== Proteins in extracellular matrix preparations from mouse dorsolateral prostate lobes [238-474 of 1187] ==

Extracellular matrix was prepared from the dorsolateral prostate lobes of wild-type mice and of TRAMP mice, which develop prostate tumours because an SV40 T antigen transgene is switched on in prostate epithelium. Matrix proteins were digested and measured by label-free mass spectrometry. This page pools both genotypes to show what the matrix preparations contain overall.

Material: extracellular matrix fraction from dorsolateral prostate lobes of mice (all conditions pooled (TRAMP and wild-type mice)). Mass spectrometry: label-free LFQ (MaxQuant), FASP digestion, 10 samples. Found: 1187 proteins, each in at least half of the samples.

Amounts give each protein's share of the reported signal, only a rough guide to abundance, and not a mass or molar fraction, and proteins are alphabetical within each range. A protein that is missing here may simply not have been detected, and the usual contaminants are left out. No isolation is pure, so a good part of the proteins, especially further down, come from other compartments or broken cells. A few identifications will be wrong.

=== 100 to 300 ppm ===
9530002B09Rik (AUMP) [Q9EPV7]; Abi1 (Abl interactor 1) [Q8CBW3]: known location: cytoplasm and nucleus; Acin1 (Apoptotic chromatin condensation inducer in the nucleus) [Q9JIX8]: known location: nucleus and nucleoplasm; Ahnak2 [E9PYB0]; Aimp1 (Aminoacyl tRNA synthase complex-interacting multifunctional protein 1) [P31230]: known location: nucleus and cytoplasm; Anxa2 (Annexin A2) [P07356]: known location: secreted and extracellular space; Arfgap3 (ADP-ribosylation factor GTPase-activating protein 3) [Q9D8S3]: known location: cytoplasm and Golgi; Atp1b1 (Sodium/potassium-transporting ATPase subunit beta-1) [P14094]: known location: cell membrane and apical cell membrane; Atp2a2 (Sarcoplasmic/endoplasmic reticulum calcium ATPase 2) [O55143]: known location: endoplasmic reticulum and sarcoplasmic reticulum membrane; Atp5f1b (ATP synthase F(1) complex catalytic subunit beta, mitochondrial) [P56480]: known location: mitochondrion; Atp5pd (ATP synthase peripheral stalk subunit d, mitochondrial) [Q9DCX2]: known location: mitochondrion; Azgp1 (Zinc-alpha-2-glycoprotein) [Q64726]: known location: secreted; Bcam (Basal cell adhesion molecule) [Q9R069]: known location: cell membrane; Bcas2 (Pre-mRNA-splicing factor SPF27) [Q9D287]: known location: nucleus and nucleolus; Bloc1s5 (Biogenesis of lysosome-related organelles complex 1 subunit 5) [Q8R015]; Camk2d (Calcium/calmodulin-dependent protein kinase type II subunit delta) [Q6PHZ2]: known location: cell membrane and sarcolemma.
Camk2g (Calcium/calmodulin-dependent protein kinase type II subunit gamma) [Q923T9]: known location: sarcoplasmic reticulum membrane; Caprin1 (Caprin-1) [Q60865]: known location: cytoplasm and cytoplasmic ribonucleoprotein granule; Ccar1 (Cell division cycle and apoptosis regulator protein 1) [Q8CH18]: known location: cytoplasm and perinuclear region; Cdc5l (Cell division cycle 5-like protein) [Q6A068]: known location: nucleus and cytoplasm; Cdcp3 (Putative DMBT1-like protein) [Q8BZE1]; Cdh1 (Cadherin-1) [P09803]: known location: cell junction and adherens junction; Cfl1 (Cofilin-1) [P18760]: known location: nucleus and cytoplasm; Chmp1b2 (Charged multivesicular body protein 1B2) [Q9CQD4]: known location: cytoplasm and cytosol; Chmp2a (Charged multivesicular body protein 2a) [Q9DB34]: known location: late endosome membrane and cytoplasm; Chmp2b (Charged multivesicular body protein 2b) [Q8BJF9]: known location: cytoplasm and cytosol; Chmp5 (Charged multivesicular body protein 5) [Q9D7S9]: known location: cytoplasm and cytosol; Cisd2 (CDGSH iron-sulfur domain-containing protein 2) [Q9CQB5]: known location: endoplasmic reticulum and mitochondrion; Clip1 (CAP-Gly domain-containing linker protein 1) [Q922J3]: known location: cytoplasm and cytoskeleton; Cltc (Clathrin heavy chain 1) [Q68FD5]: known location: cytoplasmic vesicle membrane and membrane; Cobll1 (Cordon-bleu protein-like 1) [Q3UMF0]; Col14a1 (Collagen alpha-1(XIV) chain) [Q80X19]: known location: secreted and extracellular space.
Col18a1 (Collagen alpha-1(XVIII) chain) [P39061]: known location: secreted and extracellular space; Col3a1 (Collagen alpha-1(III) chain) [P08121]: known location: secreted and extracellular space; Col4a1 (Collagen alpha-1(IV) chain) [P02463]: known location: secreted and extracellular space; Col4a5 (Col4a5 protein) [Q80V57]; Cox5a (Cytochrome c oxidase subunit 5A, mitochondrial) [P12787]: known location: mitochondrion; Cox7a2 (Cytochrome c oxidase subunit 7A2, mitochondrial) [P48771]: known location: mitochondrion; Cryab (Alpha-crystallin B chain) [P23927]: known location: cytoplasm and cytosol; Ctnnd1 (Catenin delta-1) [P30999]: known location: cell junction and adherens junction; Dag1 (Dystroglycan 1) [Q62165]: known location: secreted and extracellular space; Dbt (Lipoamide acyltransferase component of branched-chain alpha-keto acid dehydrogenase complex, mitochondrial) [P53395]: known location: mitochondrion; Dctn2 (Dynactin subunit 2) [Q99KJ8]: known location: cytoplasm and cytoskeleton; Ddx3x/D1Pas1 (ATP-dependent RNA helicase DDX3X) [Q62167]: known location: cell membrane and nucleus; Ddx5 (Probable ATP-dependent RNA helicase DDX5) [Q61656]: known location: nucleus and nucleolus; Dmd (Dystrophin) [P11531]: known location: cell membrane and sarcolemma; Dnaja1 (DnaJ homolog subfamily A member 1) [P63037]: known location: membrane and cytoplasm; Dnajb6 (DnaJ homolog subfamily B member 6) [O54946]: known location: cytoplasm and perinuclear region.
Eef1d (Elongation factor 1-delta) [P57776]: known location: nucleus; Eef1e1 (Eukaryotic translation elongation factor 1 epsilon-1) [Q9D1M4]: known location: cytoplasm and nucleus; Eef2 (Elongation factor 2) [P58252]: known location: cytoplasm and nucleus; Egf (Pro-epidermal growth factor) [P01132]: known location: membrane; Ehd2 (EH domain-containing protein 2) [Q8BH64]: known location: cell membrane and membrane; Eif3g (Eukaryotic translation initiation factor 3 subunit G) [Q9Z1D1]: known location: cytoplasm and nucleus; Eif3i (Eukaryotic translation initiation factor 3 subunit I) [Q9QZD9]: known location: cytoplasm; Emilin1 (EMILIN-1) [Q99K41]: known location: secreted and extracellular space; Epb41 (Protein 4.1) [P48193]: known location: nucleus and cytoplasm; Eps15l1 (Epidermal growth factor receptor substrate 15-like 1) [Q60902]: known location: cell membrane and nucleus; Erlin2 (Erlin-2) [Q8BFZ9]: known location: endoplasmic reticulum; Ezr (Ezrin) [P26040]: known location: apical cell membrane and cell projection; Fus (RNA-binding protein FUS) [P56959]: known location: nucleus; Gapdh (Glyceraldehyde-3-phosphate dehydrogenase) [P16858]: known location: cytoplasm and cytosol; Glul (Glutamine synthetase) [P15105]: known location: cytoplasm and cytosol; Golga3 (Golgin subfamily A member 3) [P55937]: known location: cytoplasm and Golgi.
Golga5 (Golgin subfamily A member 5) [Q9QYE6]: known location: Golgi; Golim4 (Golgi integral membrane protein 4) [Q8BXA1]: known location: Golgi and endosome membrane; Grn (Progranulin) [P28798]: known location: secreted and lysosome; H2AC14/H2AC12/H2AC7 (Histone H2A type 1-J) [Q99878]: known location: nucleus and chromosome; Hdlbp (Vigilin) [Q8VDJ3]: known location: cytoplasm and nucleus; Hnrnpd (Heterogeneous nuclear ribonucleoprotein D0) [Q60668]: known location: nucleus and cytoplasm; Hnrnpf (Heterogeneous nuclear ribonucleoprotein F) [Q9Z2X1]: known location: nucleus and nucleoplasm; Hnrnph1 (Heterogeneous nuclear ribonucleoprotein H) [O35737]: known location: nucleus and nucleoplasm; Hnrnpu (Heterogeneous nuclear ribonucleoprotein U) [Q8VEK3]: known location: nucleus and chromosome; Hnrnpul2 (Heterogeneous nuclear ribonucleoprotein U-like protein 2) [Q00PI9]: known location: nucleus; Hspa2 (Heat shock-related 70 kDa protein 2) [P17156]: known location: cytoplasm and cytoskeleton; Hspb6 (Heat shock protein beta-6) [Q5EBG6]: known location: cytoplasm and nucleus; Hyou1 (Hypoxia up-regulated protein 1) [Q9JKR6]: known location: endoplasmic reticulum; Ifi35 (Interferon-induced 35 kDa protein homolog) [Q9D8C4]: known location: cytoplasm and nucleus; Ilk (Scaffold protein ILK) [O55222]: known location: cell junction and focal adhesion; Ina (Alpha-internexin) [P46660].
Itga6 (Integrin alpha-6) [Q61739]: known location: cell membrane; Itih5 (Inter-alpha-trypsin inhibitor heavy chain H5) [Q8BJD1]: known location: secreted; Khdrbs1 (KH domain-containing, RNA-binding, signal transduction-associated protein 1) [Q60749]: known location: nucleus and cytoplasm; Kif5b (Kinesin-1 heavy chain) [Q61768]: known location: cytoplasm and cytoskeleton; Ktn1 (Kinectin) [A0A087WP14]; Lin7c (Protein lin-7 homolog C) [O88952]: known location: cell membrane and basolateral cell membrane; Lman1 (Protein ERGIC-53) [Q9D0F3]: known location: endoplasmic reticulum and Golgi; Lmo7 (Lmo7 protein) [B7ZN52]; Lrrc59 (Leucine-rich repeat-containing protein 59) [Q922Q8]: known location: microsome membrane and endoplasmic reticulum; Ltbp4 (Latent-transforming growth factor beta-binding protein 4) [Q8K4G1]: known location: secreted and extracellular space; Macroh2a1 (Core histone macro-H2A.1) [Q9QZQ8]: known location: nucleus and chromosome; Mcpt4 (Mast cell protease 4) [P21812]; Mmp7 (Matrilysin) [Q10738]: known location: secreted and extracellular space; Myl10 (Myosin, light chain 10, regulatory) [E9QNY3]; Myl12b (Myosin regulatory light chain 12B) [Q3THE2]; Myzap (Myocardial zonula adherens protein) [Q3UIJ9]: known location: cytoplasm and cytoskeleton.
Ndufa4 (Cytochrome c oxidase subunit NDUFA4) [Q62425]: known location: mitochondrion; Ndufa5 (NADH dehydrogenase [ubiquinone] 1 alpha subcomplex subunit 5) [Q9CPP6]: known location: mitochondrion; Ndufb7 (NADH dehydrogenase [ubiquinone] 1 beta subcomplex subunit 7) [Q9CR61]: known location: mitochondrion; Ndufb8 (NADH dehydrogenase [ubiquinone] 1 beta subcomplex subunit 8, mitochondrial) [Q9D6J5]: known location: mitochondrion; Ndufs1 (NADH-ubiquinone oxidoreductase 75 kDa subunit, mitochondrial) [Q91VD9]: known location: mitochondrion; Ndufs4 (NADH dehydrogenase [ubiquinone] iron-sulfur protein 4, mitochondrial) [Q9CXZ1]: known location: mitochondrion; Ndufv3 (NADH:ubiquinone oxidoreductase core subunit V3) [Q3U422]; Nefh (Neurofilament heavy polypeptide) [P19246]: known location: cytoplasm and cytoskeleton; Nme2 (Nucleoside diphosphate kinase B) [Q01768]: known location: cytoplasm and cell projection; Nolc1 (Nucleolar and coiled-body phosphoprotein 1) [E9Q5C9]: known location: nucleus and nucleolus; Nono (Non-POU domain-containing octamer-binding protein) [Q99K48]: known location: nucleus and nucleolus; Nup62 (Nuclear pore glycoprotein p62) [Q63850]: known location: nucleus and nuclear pore complex; Nup98 (Nuclear pore complex protein Nup98-Nup96) [Q6PFD9]: known location: nucleus and nuclear pore complex; Pabpc1 (Polyadenylate-binding protein 1) [P29341]: known location: cytoplasm and stress granule; Pawr (PRKC apoptosis WT1 regulator protein) [Q925B0]: known location: cytoplasm and nucleus; Pdia3 (Protein disulfide-isomerase A3) [P27773]: known location: endoplasmic reticulum and melanosome.
Pdlim7 (PDZ and LIM domain protein 7) [Q3TJD7]: known location: cytoplasm and cytoskeleton; Phb2 (Prohibitin-2) [O35129]: known location: mitochondrion and cytoplasm; Phf5a (PHD finger-like domain-containing protein 5A) [P83870]: known location: nucleus; Ppib (Peptidyl-prolyl cis-trans isomerase B) [P24369]: known location: endoplasmic reticulum and melanosome; Ppl (Periplakin) [Q9R269]: known location: cell junction and desmosome; Ppp1r12b (Protein phosphatase 1 regulatory subunit 12B) [Q8BG95]: known location: cytoplasm and cytoskeleton; Prdx4 (Peroxiredoxin-4) [O08807]: known location: cytoplasm and endoplasmic reticulum; Prx (Periaxin) [O55103]: known location: cell membrane and cell junction; Psma7 (Proteasome subunit alpha type-7) [Q9Z2U0]: known location: cytoplasm and nucleus; Psmc1 (26S proteasome regulatory subunit 4) [P62192]: known location: cytoplasm and nucleus; Psmc2 (26S proteasome regulatory subunit 7) [P46471]: known location: cytoplasm; Psmc5 (26S proteasome regulatory subunit 8) [P62196]: known location: cytoplasm and nucleus; Psmd7 (26S proteasome non-ATPase regulatory subunit 7) [P26516]; Ptbp1 (Polypyrimidine tract-binding protein 1) [P17225]: known location: nucleus; Pura (Transcriptional activator protein Pur-alpha) [P42669]: known location: nucleus; Qsox1 (Sulfhydryl oxidase 1) [Q8BND5]: known location: Golgi and secreted.
Rbm17 (Splicing factor 45) [Q8JZX4]: known location: nucleus; Rbm25 (RNA-binding protein 25) [B2RY56]: known location: nucleus and cytoplasm; Rnase1 (Ribonuclease pancreatic) [P00683]: known location: secreted; Rpl10/Rpl10l (Large ribosomal subunit protein uL16) [Q6ZWV3]: known location: cytoplasm; Rpl11 (Large ribosomal subunit protein uL5) [Q9CXW4]: known location: nucleus and nucleolus; Rpl14 (Large ribosomal subunit protein eL14) [Q9CR57]: known location: cytoplasm; Rpl17 (Large ribosomal subunit protein uL22) [Q9CPR4]: known location: cytoplasm; Rpl18 (Large ribosomal subunit protein eL18) [P35980]: known location: cytoplasm and cytosol; Rpl19 (Large ribosomal subunit protein eL19) [P84099]: known location: cytoplasm; Rpl21 (Large ribosomal subunit protein eL21) [O09167]: known location: cytoplasm and cytosol; Rpl30 (Large ribosomal subunit protein eL30) [P62889]: known location: cytoplasm; Rpl7 (Large ribosomal subunit protein uL30) [P14148]: known location: cytoplasm; Rpl7a (Large ribosomal subunit protein eL8) [P12970]: known location: cytoplasm; Rpl8 (Large ribosomal subunit protein uL2) [P62918]: known location: cytoplasm; Rplp2 (Large ribosomal subunit protein P2) [P99027]; Rps12 (Small ribosomal subunit protein eS12) [P63323]: known location: nucleus and nucleolus.
Rps14 (Small ribosomal subunit protein uS11) [P62264]: known location: cytoplasm and nucleus; Rps2 (Small ribosomal subunit protein uS5) [P25444]: known location: cytoplasm and nucleus; Rps27l (Small ribosomal subunit protein eS27-like) [Q6ZWY3]; Rps3 (Small ribosomal subunit protein uS3) [P62908]: known location: cytoplasm and nucleus; Rps5 (Small ribosomal subunit protein uS7) [P97461]: known location: cytoplasm and nucleus; Rps8 (Small ribosomal subunit protein eS8) [P62242]: known location: cytoplasm and membrane; Sap18 (Histone deacetylase complex subunit SAP18) [O55128]: known location: nucleus and cytoplasm; Sbp (Prostatic spermine-binding protein) [P15501]; Sec61b (Protein transport protein Sec61 subunit beta) [Q9CQS8]: known location: endoplasmic reticulum; Serpina1c/Serpina1a (Alpha-1-antitrypsin 1-3) [Q00896]: known location: secreted; Serpina1e (Alpha-1-antitrypsin 1-5) [Q00898]: known location: secreted; Serpina3k/Serpina3m (Serine protease inhibitor A3K) [P07759]: known location: secreted; Serpinh1 (Serpin H1) [P19324]: known location: endoplasmic reticulum; Sf3a1 (Splicing factor 3A subunit 1) [Q8K4Z5]: known location: nucleus; Sf3a2 (Splicing factor 3A subunit 2) [Q62203]: known location: nucleus; Sf3b4 (Splicing factor 3B subunit 4) [Q8QZY9]: known location: nucleus.
Sfpq (Splicing factor, proline- and glutamine-rich) [Q8VIJ6]: known location: nucleus and cytoplasm; Slc12a2 (Solute carrier family 12 member 2) [P55012]: known location: basolateral cell membrane; Slc25a5 (ADP/ATP translocase 2) [P51881]: known location: mitochondrion and membrane; Smc1a (Structural maintenance of chromosomes protein 1A) [Q9CU62]: known location: nucleus and chromosome; Snap23 (Synaptosomal-associated protein 23) [O09044]: known location: cell membrane and synapse; Snrpd2 (Small nuclear ribonucleoprotein Sm D2) [P62317]: known location: cytoplasm and cytosol; Snu13 (NHP2-like protein 1) [Q9D0T1]: known location: nucleus and nucleolus; Son (Protein SON) [Q9QX47]: known location: nucleus; Spcs3 (Signal peptidase complex subunit 3) [Q6ZWQ7]: known location: endoplasmic reticulum; Srrm2 (Serine/arginine repetitive matrix protein 2) [Q8BTI8]: known location: nucleus; Srsf3 (Serine/arginine-rich splicing factor 3) [P84104]: known location: nucleus and cytoplasm; Srsf7 (Serine/arginine-rich splicing factor 7) [Q8BL97]: known location: nucleus and cytoplasm; Ssr1 (Translocon-associated protein subunit alpha) [Q9CY50]: known location: endoplasmic reticulum; Ssr2 (Translocon-associated protein subunit beta) [Q9CPW5]: known location: endoplasmic reticulum; Ssr4 (Translocon-associated protein subunit delta) [Q62186]: known location: endoplasmic reticulum; Svil (Supervillin) [Q8K4L3]: known location: cell membrane and cytoplasm.
Tjp1 (Tight junction protein 1) [P39447]: known location: cell membrane and cell junction; Tln2 (Talin-2) [Q71LX4]: known location: cytoplasm and cell junction; Tmed10 (Transmembrane emp24 domain-containing protein 10) [Q9D1D4]: known location: endoplasmic reticulum and Golgi; Tmem109 (Voltage-gated monoatomic cation channel TMEM109) [Q3UBX0]: known location: nucleus and endoplasmic reticulum; Tmod2 (Tropomodulin-2) [Q9JKK7]: known location: cytoplasm and cytoskeleton; Tpi1 (Triosephosphate isomerase) [P17751]: known location: cytoplasm; Tuba3a (Tubulin alpha-3 chain) [P05214]: known location: cytoplasm and cytoskeleton; Txn (Thioredoxin) [P10639]: known location: nucleus and cytoplasm; Utrn (Utrophin) [E9Q6R7].

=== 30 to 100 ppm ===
Agr2 (Anterior gradient protein 2 homolog) [O88312]: known location: secreted and endoplasmic reticulum; Arpc5 (Actin-related protein 2/3 complex subunit 5) [Q9CPW4]: known location: cytoplasm and cytoskeleton; Atp1a1 (Sodium/potassium-transporting ATPase subunit alpha-1) [Q8VDN2]: known location: cell membrane and basolateral cell membrane; Atp6v1e1/Atp6v1e2 (V-type proton ATPase subunit E 1) [P50518]: known location: apical cell membrane and cytoplasmic vesicle; Capza2 (F-actin-capping protein subunit alpha-2) [P47754]; Capzb (F-actin-capping protein subunit beta) [P47757]: known location: cytoplasm and cytoskeleton; Ccar2 (Cell cycle and apoptosis regulator protein 2) [Q8VDP4]: known location: nucleus and cytoplasm; Cct6a (T-complex protein 1 subunit zeta) [P80317]: known location: cytoplasm; Cdh13 (Cadherin-13) [Q9WTR5]: known location: cell membrane and cytoplasm; Cnn3 (Calponin-3) [Q9DAW9].
Cope (Coatomer subunit epsilon) [O89079]: known location: cytoplasm and Golgi; Cox4i1 (Cytochrome c oxidase subunit 4 isoform 1, mitochondrial) [P19783]: known location: mitochondrion; Dctn1 (Dynactin subunit 1) [O08788]: known location: cytoplasm and cytoskeleton; Dtna (Dystrobrevin alpha) [Q9D2N4]: known location: cytoplasm and synapse; Emd (Emerin) [O08579]: known location: nucleus; Fhl1 (Four and a half LIM domains protein 1) [P97447]: known location: cytoplasm and nucleus; Golga2 (Golgin subfamily A member 2) [Q921M4]: known location: Golgi and endoplasmic reticulum; H2AC21 (Histone H2A type 2-B) [Q8IUE6]: known location: nucleus and chromosome; Hcfc1 (Host cell factor 1) [Q61191]: known location: nucleus and cytoplasm; Iqgap1 (Ras GTPase-activating-like protein IQGAP1) [Q9JKF1]: known location: cell membrane and nucleus.
Iqgap2 (Ras GTPase-activating-like protein IQGAP2) [Q3UQ44]; Mfap2 (Microfibrillar-associated protein 2) [P55002]: known location: secreted and extracellular space; Ndufa13 (NADH dehydrogenase [ubiquinone] 1 alpha subcomplex subunit 13) [Q9ERS2]: known location: mitochondrion and nucleus; Ndufa2 (NADH dehydrogenase [ubiquinone] 1 alpha subcomplex subunit 2) [Q9CQ75]: known location: mitochondrion; Ndufb4 (NADH dehydrogenase [ubiquinone] 1 beta subcomplex subunit 4) [Q9CQC7]: known location: mitochondrion; Ogn (Mimecan) [Q62000]: known location: secreted and extracellular space; Pakap (PALM2-AKAP2 fusion protein) [O54931]: known location: apical cell membrane; Palld (Palladin) [Q9ET54]: known location: cytoplasm and cytoskeleton; Pdia6 (Protein disulfide-isomerase A6) [Q922R8]: known location: endoplasmic reticulum and cell membrane; Pigr (Polymeric immunoglobulin receptor) [O70570]: known location: cell membrane and secreted.
Plg (Plasminogen) [P20918]: known location: secreted; Prpf40a (Pre-mRNA-processing factor 40 homolog A) [Q9R1C7]: known location: nucleus; Rpl23 (Large ribosomal subunit protein uL14) [P62830]: known location: cytoplasm; Rpl26 (Large ribosomal subunit protein uL24) [P61255]: known location: cytoplasm; Rpl28 (Large ribosomal subunit protein eL28) [P41105]: known location: cytoplasm; Rps10 (Small ribosomal subunit protein eS10) [P63325]: known location: cytoplasm and nucleus; Rps20 (Small ribosomal subunit protein uS10) [P60867]: known location: cytoplasm; Rsu1 (Ras suppressor protein 1) [Q01730]; Septin7 (Septin-7) [O55131]: known location: cytoplasm and chromosome; Serbp1 (SERPINE1 mRNA-binding protein 1) [Q9CY58]: known location: cytoplasm and nucleus.
Sf3a3 (Splicing factor 3A subunit 3) [Q9D554]: known location: nucleus; Skp1 (S-phase kinase-associated protein 1) [Q9WTX5]; Slc3a2 (Amino acid transporter heavy chain SLC3A2) [P10852]: known location: apical cell membrane and cell membrane; Sncg (Gamma-synuclein) [Q9Z0F7]: known location: cytoplasm and perinuclear region; Tcn2 (Transcobalamin-2) [O88968]: known location: secreted; Tcof1 (Treacle protein) [O08784]: known location: nucleus and nucleolus; Thoc7 (THO complex subunit 7 homolog) [Q7TMY4]: known location: cytoplasm and nucleus; Tjp2 (Tight junction protein 2) [Q9Z0U1]: known location: cell junction and adherens junction; Tnnc2 (Troponin C, skeletal muscle) [P20801]; Vapb (Vesicle-associated membrane protein-associated protein B) [Q9QY76]: known location: endoplasmic reticulum.
Vmac (Vimentin-type intermediate filament-associated coiled-coil protein) [Q8BP01]: known location: cytoplasm; Ywhae (14-3-3 protein epsilon) [P62259]: known location: nucleus and cytoplasm.